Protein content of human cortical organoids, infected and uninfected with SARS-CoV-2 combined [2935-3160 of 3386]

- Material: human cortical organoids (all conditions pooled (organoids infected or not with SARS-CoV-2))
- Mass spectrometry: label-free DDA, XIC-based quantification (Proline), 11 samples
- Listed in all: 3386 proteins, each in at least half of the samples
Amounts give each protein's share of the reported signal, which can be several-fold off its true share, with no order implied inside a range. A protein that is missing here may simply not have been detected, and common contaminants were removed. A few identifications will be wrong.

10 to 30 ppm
- AKAP8 [O43823]
- ALAD [P13716]
- APOO [Q9BUR5]
- ARMC10 [Q8N2F6]
- ARPC5L [Q9BPX5]
- ATAD1 [Q8NBU5]
- CD81 [P60033]
- CDC40 [O60508]
- DNAJC6 [O75061]
- FAM234A [Q9H0X4]
- FBXO22 [Q8NEZ5]
- FRMD4A [Q9P2Q2]
- GALM [Q96C23]
- GXYLT1 [Q4G148]
- HACL1 [Q9UJ83]
- HSF1 [Q00613]
- KDM1B [Q8NB78]
- LMF1 [Q96S06]
- MAN2B2 [Q9Y2E5]
- MTHFD1L [Q6UB35]
- MYL7 [Q01449]
- NADSYN1 [Q6IA69]
- PANK1 [Q8TE04]
- PCBP4 [P57723]
- PFDN1 [O60925]
- PGP [A6NDG6]
- RINT1 [Q6NUQ1]
- RRAGA [Q7L523]
- RRP9 [O43818]
- SIRT5 [Q9NXA8]
- SLC25A17 [O43808]
- SLC27A1 [Q6PCB7]
- SLC4A1AP [Q9BWU0]
- TMEM35A [Q53FP2]
- UBXN6 [Q9BZV1]
- WTAP [Q15007]
- ZYG11B [Q9C0D3]

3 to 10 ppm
- AACS [Q86V21]
- ABCF3 [Q9NUQ8]
- ABLIM1 [O14639]
- ACAD10 [Q6JQN1]
- ACSF3 [Q4G176]
- AFG2A [Q8NB90]
- AGPAT1 [Q99943]
- AHCYL2 [Q96HN2]
- AKAP12 [Q02952]
- ALG12 [Q9BV10]
- AMPH [P49418]
- ANKZF1 [Q9H8Y5]
- ANO10 [Q9NW15]
- APIP [Q96GX9]
- APOE [P02649]
- APPL2 [Q8NEU8]
- ARL8A [Q96BM9]
- ARRB1 [P49407]
- ARSA [P15289]
- ASCC1 [Q8N9N2]
- ASCC2 [Q9H1I8]
- ATAD3B [Q5T9A4]
- ATP2B2 [Q01814]
- ATP6V1G2 [O95670]
- BCAT2 [O15382]
- BCKDK [O14874]
- BCL2L1 [Q07817]
- BCR [P11274]
- BPGM [P07738]
- BRD3 [Q15059]
- BRSK1 [Q8TDC3]
- CACNB1 [Q02641]
- CAMSAP3 [Q9P1Y5]
- CAPG [P40121]
- CD59 [P13987]
- CDK2 [P24941]
- CELF4 [Q9BZC1]
- COQ9 [O75208]
- CPT1C [Q8TCG5]
- CROT [Q9UKG9]
- CRYBB1 [P53674]
- CTIF [O43310]
- CWC22 [Q9HCG8]
- DAG1 [Q14118]
- DCTD [P32321]
- DDX19B [Q9UMR2]
- DENR [O43583]
- DHX16 [O60231]
- DIPK2A [Q8NDZ4]
- DIRAS2 [Q96HU8]
- DLG3 [Q92796]
- DPY30 [Q9C005]
- DTNA [Q9Y4J8]
- DVL3 [Q92997]
- EBF3 [Q9H4W6]
- EFNB2 [P52799]
- ENO3 [P13929]
- ENOSF1 [Q7L5Y1]
- EPHA5 [P54756]
- ESYT2 [A0FGR8]
- EXD2 [Q9NVH0]
- EXOSC10 [Q01780]
- FREM2 [Q5SZK8]
- FSTL1 [Q12841]
- GALNT10 [Q86SR1]
- GFM2 [Q969S9]
- GGA2 [Q9UJY4]
- GPR89A [B7ZAQ6]
- HARS2 [P49590]
- HEATR1 [Q9H583]
- HINT2 [Q9BX68]
- HSD17B11 [Q8NBQ5]
- HSP90AA4P [Q58FG1]
- IGSF3 [O75054]
- ITGAV [P06756]
- ITPA [Q9BY32]
- LAMA5 [O15230]
- LAMB1 [P07942]
- LPCAT3 [Q6P1A2]
- LRRC1 [Q9BTT6]
- LRRC41 [Q15345]
- LYAR [Q9NX58]
- MEMO1 [Q9Y316]
- MICU1 [Q9BPX6]
- MOCS3 [O95396]
- MRPL4 [Q9BYD3]
- MRPS17 [Q9Y2R5]
- MTOR [P42345]
- MTX1 [Q13505]
- MYL3 [P08590]
- MYL6B [P14649]
- NAA35 [Q5VZE5]
- NCAPG [Q9BPX3]
- NCBP3 [Q53F19]
- NDUFB8 [O95169]
- NF1 [P21359]
- NLGN2 [Q8NFZ4]
- NR2F2 [P24468]
- NUDT16 [Q96DE0]
- OARD1 [Q9Y530]
- OGFR [Q9NZT2]
- OPHN1 [O60890]
- ORC3 [Q9UBD5]
- ORC4 [O43929]
- PCNP [Q8WW12]
- PDLIM1 [O00151]
- PHC2 [Q8IXK0]
- PKP2 [Q99959]
- PLCB1 [Q9NQ66]
- PLXDC2 [Q6UX71]
- PLXNA2 [O75051]
- PPP1R12A [O14974]
- PPP4R1 [Q8TF05]
- PPP4R2 [Q9NY27]
- PRIM2 [P49643]
- PRKAA2 [P54646]
- PRKD2 [Q9BZL6]
- PRODH [O43272]
- PRPF38B [Q5VTL8]
- PTPRD [P23468]
- PTPRF [P10586]
- RAB33A [Q14088]
- RAB3D [O95716]
- RAB4B [P61018]
- RAP2C [Q9Y3L5]
- RBM26 [Q5T8P6]
- RBM4B [Q9BQ04]
- RBM5 [P52756]
- RBMXL1 [Q96E39]
- RDH10 [Q8IZV5]
- RMDN1 [Q96DB5]
- RMND1 [Q9NWS8]
- RPAP3 [Q9H6T3]
- RRP12 [Q5JTH9]
- RUNDC3A [Q59EK9]
- SAR1B [Q9Y6B6]
- SCIN [Q9Y6U3]
- SERPINB1 [P30740]
- SERPINE2 [P07093]
- SERPINF1 [P36955]
- SHMT1 [P34896]
- SLC16A10 [Q8TF71]
- SLC22A17 [Q8WUG5]
- SLC27A4 [Q6P1M0]
- SLC4A2 [P04920]
- SLC4A7 [Q9Y6M7]
- SLC4A8 [Q2Y0W8]
- SLC8A1 [P32418]
- SLIT1 [O75093]
- SLK [Q9H2G2]
- SNCA [P37840]
- SNTB1 [Q13884]
- SNTB2 [Q13425]
- SNU13 [P55769]
- SOX5 [P35711]
- STAM2 [O75886]
- STK24 [Q9Y6E0]
- STK4 [Q13043]
- SULT1A1 [P50225]
- TCEAL5 [Q5H9L2]
- THADA [Q6YHU6]
- THAP11 [Q96EK4]
- TMEFF1 [Q8IYR6]
- TMEM163 [Q8TC26]
- TMEM30A [Q9NV96]
- TRAF6 [Q9Y4K3]
- TRAPPC5 [Q8IUR0]
- TRMT1 [Q9NXH9]
- TRMT5 [Q32P41]
- TSEN34 [Q9BSV6]
- TTYH1 [Q9H313]
- UTP18 [Q9Y5J1]
- WASHC5 [Q12768]
- WASL [O00401]
- WDR7 [Q9Y4E6]
- WDR91 [A4D1P6]
- XPO4 [Q9C0E2]
- XPO6 [Q96QU8]
- YAP1 [P46937]
- YARS2 [Q9Y2Z4]
- ZC3H11A [O75152]
- ZC3H15 [Q8WU90]
- ZC3HC1 [Q86WB0]
- ZFYVE1 [Q9HBF4]
- ZFYVE16 [Q7Z3T8]
- ZMYND10 [O75800]
- ZMYND8 [Q9ULU4]
- ZNF219 [Q9P2Y4]
- ZNF618 [Q5T7W0]